mltG Endolytic murein transglycosylase, Streptococcus pneumoniae

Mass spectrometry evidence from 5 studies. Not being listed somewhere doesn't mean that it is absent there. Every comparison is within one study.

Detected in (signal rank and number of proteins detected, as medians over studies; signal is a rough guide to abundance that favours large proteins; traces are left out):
- cultured cells	rank 110 of 1200 (2 studies, 73 to 140)

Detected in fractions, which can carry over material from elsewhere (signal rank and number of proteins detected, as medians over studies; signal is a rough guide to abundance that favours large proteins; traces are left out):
- cultured cells, extracellular vesicles	rank 12 of 660 (1 study)
- cultured cells, cell surface	rank 33 of 150 (1 study)

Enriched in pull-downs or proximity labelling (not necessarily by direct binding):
- anti-FLAG pull-downs from formaldehyde-crosslinked Streptococcus pneumoniae D39 cells grown in BHI medium; GpsB-FLAG pull-down vs untagged wild-type mock pull-down: 29-fold (n=3)